# Histone H1 (His1), Drosophila melanogaster

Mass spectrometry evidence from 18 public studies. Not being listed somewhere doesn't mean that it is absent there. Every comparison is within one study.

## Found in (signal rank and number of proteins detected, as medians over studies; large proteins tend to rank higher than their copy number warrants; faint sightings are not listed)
* head	#140 of 4600 (4 studies, 45 to 170)
* S2 cells	#110 of 1400 (1 study)
* S2 cells (Drosophila melanogaster with Cricket paralysis virus)	#140 of 1400 (1 study)
* prepupa	#350 of 6900 (1 study)
* whole body	#420 of 4300 (2 studies, 200 to 630)
* midgut	#340 of 2400 (1 study)
* larva	#650 of 5100 (2 studies, 380 to 930)
* testis	#1200 of 5700 (1 study)
* embryo	#720 of 1600 (1 study)
* S2R+ cells	#1800 of 4200 (1 study)

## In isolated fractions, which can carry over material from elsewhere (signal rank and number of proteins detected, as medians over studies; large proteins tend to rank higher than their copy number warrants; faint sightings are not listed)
* L2-4 cells, chromatin	#19 of 3400 (1 study)
* ovarian somatic cells, chromatin	#10 of 690 (1 study)
* L2-4 cells, final pellet	#70 of 3300 (1 study)
* embryo, nuclear matrix	#80 of 1300 (1 study)
* L2-4 cells, soluble nuclear extract	#220 of 3800 (1 study)
* S2 cells, lipid droplets	#260 of 4100 (1 study)
* L2-4 cells, cytoplasm	#420 of 3300 (1 study)
* L2-4 cells, membranes	#650 of 3900 (1 study)

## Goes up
* RNase A treatment vs untreated, both with nuclear stabilization — nuclear matrix isolated from nuclei of Drosophila melanogaster embryos — 3.2× (n=2)

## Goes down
* P. entomophila infection (6 h) vs uninfected — dissected guts of adult male Drosophila melanogaster — 1.7× (n=5)
* P. entomophila infection (16 h) vs uninfected — dissected guts of adult female Drosophila melanogaster — 1.6× (n=5)
* POLγ exonuclease-deficient mtDNA mutator vs tamas wild-type control — whole third instar Drosophila melanogaster larvae — 1.6× (n=4)
* RpS3 heterozygous mutant vs wild type — wing imaginal discs of third-instar larvae of Drosophila melanogaster — 2.5× (n=3)